## ER-localized J domain-containing protein 5 (ERJ5), Saccharomyces cerevisiae

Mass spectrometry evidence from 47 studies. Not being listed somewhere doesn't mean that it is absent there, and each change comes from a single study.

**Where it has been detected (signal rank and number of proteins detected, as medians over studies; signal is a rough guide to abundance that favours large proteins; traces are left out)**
  cultured cells | #2000 of 3800 (37 studies, middle half 1800 to 2300)

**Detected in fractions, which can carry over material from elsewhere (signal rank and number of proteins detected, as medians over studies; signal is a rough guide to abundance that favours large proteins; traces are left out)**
  cultured cells, ER membranes, Rtn1 immunoisolation | #150 of 1600 (1 study)
  cultured cells, ER membranes, Elo3 immunoisolation | #210 of 2100 (1 study)
  cultured cells, vacuolar membrane | #360 of 2600 (1 study)
  cultured cells, vacuoles | #480 of 2000 (1 study)
  cultured cells, carbonate-washed membranes | #650 of 2900 (1 study)
  cultured cells, 6,000 g pellet | #820 of 4000 (1 study)
  cultured cells, mitochondria | #760 of 2900 (2 studies, 750 to 770)
  cultured cells, chromatin | #940 of 4000 (1 study)
  cultured cells, 1,000 g pellet | #1000 of 3900 (1 study)
  cultured cells, 3,000 g pellet | #1000 of 3900 (1 study)

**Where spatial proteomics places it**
  endoplasmic reticulum | yeast cells

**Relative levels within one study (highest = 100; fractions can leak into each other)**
  fractions of cultured cells: ER membranes, Rtn1 immunoisolation 100, carbonate-washed membranes 16, crude membranes 5, whole 2
  fractions of cultured cells: 6,000 g pellet 100, 3,000 g pellet 87, 1,000 g pellet 86, 12,000 g pellet 49, down to 24,000 g pellet 17

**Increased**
  tunicamycin (4 h) vs untreated [wild-type Saccharomyces cerevisiae cells grown in SCD medium]: 2.1× (n=4)
  tunicamycin (4 h) vs untreated, in rpn4 deletion cells [wild-type Saccharomyces cerevisiae cells grown in SCD medium]: 1.8× (n=4)
  8 mM DTT (2 h) vs untreated [whole-cell homogenate of Saccharomyces cerevisiae (strain SSY122) cells grown in SCD medium]: 1.7× (n=3)
  2 ug/ml tunicamycin (3 h) vs untreated [whole-cell homogenate of Saccharomyces cerevisiae (strain SSY122) cells grown in SCD medium]: 2.4× (n=3)

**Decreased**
  nitrogen limitation (C/N 30) vs carbon limitation [Saccharomyces cerevisiae chemostat cultures at dilution rate 0.2 per hour]: 1.4× (n=2)
  nitrogen limitation (C/N 50) vs carbon limitation [Saccharomyces cerevisiae chemostat cultures at dilution rate 0.2 per hour]: 1.5× (n=2)
  desiccated and rehydrated soluble fraction vs total lysate [clarified lysate of Saccharomyces cerevisiae BY4742 cells from log-phase culture]: 3× (n=3)

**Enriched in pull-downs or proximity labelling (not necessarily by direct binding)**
  His-Hsc82 pull-down vs untagged strain pull-down [cobalt-affinity pull-downs from UV-irradiated Saccharomyces cerevisiae W303 cells]: quantified only in His-Hsc82 WT (n=3)
  Pwp2-GFP pull-down vs GFP alone, both with b2-DHFR clogger induced [GFP-Trap pull-downs from baker's yeast cells]: 2.4× (n=4)

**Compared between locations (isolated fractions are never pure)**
  Elo3-isolated ER membranes vs whole cell lysate [Saccharomyces cerevisiae cells expressing Elo3 bait grown in SCD complete medium]: 30× higher (n=3)
  Rtn1-isolated ER membranes vs whole cell lysate [Saccharomyces cerevisiae cells expressing Rtn1 bait grown in SCD complete medium]: 24× higher (n=3)